== Enah – Protein enabled homolog, Rattus norvegicus [A0A0G2K6I4] ==

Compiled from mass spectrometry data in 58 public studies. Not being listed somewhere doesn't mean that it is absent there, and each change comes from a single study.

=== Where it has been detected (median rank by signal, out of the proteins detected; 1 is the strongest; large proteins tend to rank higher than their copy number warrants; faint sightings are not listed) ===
* PC12 cells  no. 680 of 3700 (2 studies, 360 to 990)
* cardiomyocytes  no. 750 of 4000 (3 studies, 450 to 750)
* INS-1 cells  no. 900 of 5000 (1 study)
* cultured neuronal cells  no. 1200 of 6300 (1 study)
* heart primordium  no. 1300 of 7200 (1 study)
* primitive heart tube  no. 1300 of 7100 (1 study)
* frontal cortex  no. 1200 of 5800 (2 studies, 950 to 1500)
* atrial cardiomyocytes  no. 1100 of 4400 (1 study)
* nucleus accumbens  no. 1500 of 5900 (2 studies, 1200 to 1800)
* INS-1E cells  no. 1900 of 10000 (1 study)
* RCS cells  no. 1100 of 3400 (1 study)
* medial prefrontal cortex  no. 1400 of 4500 (1 study)
* visual cortex  no. 960 of 1900 (1 study)
* medial amygdala  no. 1500 of 4500 (1 study)
* hippocampus  no. 1600 of 4800 (7 studies, 1200 to 2100)
* cardiac fibroblasts  no. 1200 of 2800 (1 study)
* bone marrow mesenchymal stromal cells  no. 2100 of 7300 (1 study)
* right atrium  no. 1800 of 5700 (1 study)
* testis  no. 1900 of 5600 (1 study)
* trigeminal ganglion  no. 1700 of 4800 (1 study)
* heart  no. 1800 of 4400 (5 studies, 830 to 3100)
* neurointermediate lobe of pituitary  no. 2300 of 7400 (2 studies, 2000 to 2500)
* astrocytes  no. 1600 of 3700 (1 study)
* left atrium  no. 2100 of 5600 (1 study)
* lung  no. 2400 of 7600 (2 studies, 2300 to 2600)
* cochlea  no. 1300 of 2000 (1 study)
* cardiomyocyte-neuron co-culture  no. 1500 of 2500 (1 study)
* spinal cord  no. 2400 of 6700 (2 studies, 1800 to 3000)
* left ventricle  no. 2200 of 5400 (1 study)
* brain  no. 1800 of 3600 (4 studies, 1400 to 2500)
* heart left ventricle  no. 1800 of 3600 (2 studies, 1600 to 2100)
* Sertoli cells  no. 2100 of 4400 (1 study)
* cortical neurons  no. 2300 of 4700 (1 study)
* right ventricle  no. 2500 of 5300 (1 study)
* cerebral cortex  no. 2100 of 3900 (1 study)
* submandibular gland  no. 2500 of 4700 (1 study)
* kidney  no. 3300 of 7300 (3 studies, 2900 to 4400)
* neocortex  no. 2200 of 3300 (1 study)
* skeletal muscle  no. 2400 of 3400 (1 study)
* spermatids  no. 2800 of 4200 (1 study)
* kidney tubules  no. 3400 of 5900 (1 study)
* spermatocytes  no. 2900 of 4300 (1 study)
* cerebellum molecular layer  no. 3200 of 5100 (1 study)

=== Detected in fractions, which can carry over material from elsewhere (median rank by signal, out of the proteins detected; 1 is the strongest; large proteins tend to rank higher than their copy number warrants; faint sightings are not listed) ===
* INS-1E cells, cytoplasm  no. 810 of 6800 (1 study)
* hippocampus, synaptoneurosomes  no. 760 of 3800 (1 study)
* L6 myoblasts, membranes  no. 980 of 6200 (1 study)
* cultured neuronal cells, culture medium  no. 800 of 2900 (1 study)
* frontal cortex, synaptosomes  no. 1500 of 6700 (1 study)

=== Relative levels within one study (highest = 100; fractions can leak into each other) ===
* testis 100, lung 59, skeletal muscle 57, kidney 39
* tumor cell spheroids 100, angiotumoroids 78, microvascular fragment spheroids 19
* fractions of INS-1E cells: cytoplasm 100, whole 24, membranes 5, nucleus 3

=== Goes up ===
* angiotumoroid (tumor cells plus microvascular fragments) vs microvascular fragment spheroid — angiotumoroids of primary rat breast tumor cells co-cultured with adipose-derived microvascular fragments in low-attachment culture vs spheroids of rat adipose-derived microvascular fragments grown in low-attachment culture — 4.2× (n=4)

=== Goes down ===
* doxorubicin vs vehicle control — primary cardiomyocytes isolated from female postnatal day 2 rat hearts — 2.1× (n=6)

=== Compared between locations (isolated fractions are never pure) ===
* cardiac fibroblasts vs cardiomyocytes — Rattus norvegicus — 2.5× lower (n=3)
* defect callus with scaffold vs contralateral bone, diabetic rats, 21 days — femoral bone tissue of rats — 1.5× higher (n=4)
* cytoplasm vs total lysate — Rattus norvegicus INS-1E cells — 2.9× higher (n=3)
* membrane fraction vs total lysate — Rattus norvegicus INS-1E cells — 5.6× lower (n=3)
* nucleus vs total lysate — Rattus norvegicus INS-1E cells — 8.2× lower (n=3)
* right atrium vs right ventricle — heart tissue of rats — 1.8× higher (n=3)
* leg muscle vs kidney — Rattus norvegicus — 1.6× higher (n=4)
* testis vs kidney — Rattus norvegicus — 2.6× higher (n=4)

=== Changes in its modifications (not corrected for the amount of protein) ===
* S436 phosphorylation (A0A0G2K6I4): thapsigargin vs untreated — differentiated rat L6 myotubes — quantified only in thapsigargin (n=4)
* S464 phosphorylation (Q5XHX3): tacrolimus vs DMSO/PEG vehicle — kidney of Wistar rats — 1.3× lower (n=5)
* S501 and/or S504 phosphorylation (A0A0G2K6I4): thapsigargin vs untreated — differentiated rat L6 myotubes — quantified only in thapsigargin (n=4)
* T437 phosphorylation (A0A0G2K6I4): aripiprazole vs untreated — differentiated rat L6 myotubes — 2.7× lower (n=4)
* T437 phosphorylation (A0A0G2K6I4): thapsigargin vs untreated — differentiated rat L6 myotubes — 2.7× higher (n=4)
* T462 phosphorylation (A0A0G2K6I4): DNP vs untreated — differentiated rat L6 myotubes — 2.6× lower (n=4)
* T462 phosphorylation (A0A0G2K6I4): aripiprazole vs untreated — differentiated rat L6 myotubes — 3.2× lower (n=4)